Sus scrofa TRMT5 tRNA (guanine(37)-N1)-methyltransferase [A0A287BFX8]

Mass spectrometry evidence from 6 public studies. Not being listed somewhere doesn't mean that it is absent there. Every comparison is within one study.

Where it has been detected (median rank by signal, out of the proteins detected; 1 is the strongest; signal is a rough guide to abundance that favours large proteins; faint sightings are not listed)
* longissimus dorsi muscle: no. 2000 of 5100 (1 study)
* lung: no. 2700 of 6100 (1 study)
* anterior pituitary cells: no. 2800 of 6400 (1 study)
* pancreas: no. 3500 of 6000 (1 study)
* pituitary gland: no. 3700 of 6400 (1 study)
* endometrium: no. 3600 of 5100 (1 study)

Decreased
* longissimus dorsi muscle of small-body Lijiang pigs | 6 months vs 0 months old, small-body Lijiang pigs | 3.9-fold (n=3)